Title: Caenorhabditis elegans Saposin B-type domain-containing protein (spp-2) [Q8MPX7]

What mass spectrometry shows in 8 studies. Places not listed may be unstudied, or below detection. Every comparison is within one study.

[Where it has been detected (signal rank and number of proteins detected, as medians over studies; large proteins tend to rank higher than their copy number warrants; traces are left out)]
• adult worm  #400 of 1900 (1 study)
• whole animal  #1100 of 3300 (2 studies, 810 to 1300)
• whole body  #1000 of 1800 (3 studies, 230 to 3100)
• young adult  #3200 of 5200 (2 studies, 2800 to 3500)

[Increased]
• adult day 10 vs adult day 1, in single whole adult Caenorhabditis elegans worms: 9.2x (n=10)
• adult day 5 vs adult day 1, in single whole adult Caenorhabditis elegans worms: 2.6x (n=11)
• adult day 10 vs adult day 5, in single whole adult Caenorhabditis elegans worms: 3.4x (n=10)

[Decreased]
• mobility class C vs mobility class A, in single whole aged Caenorhabditis elegans worms: 5.6x (n=10)
• mobility class C vs mobility class B, in single whole aged Caenorhabditis elegans worms: 3.6x (n=10)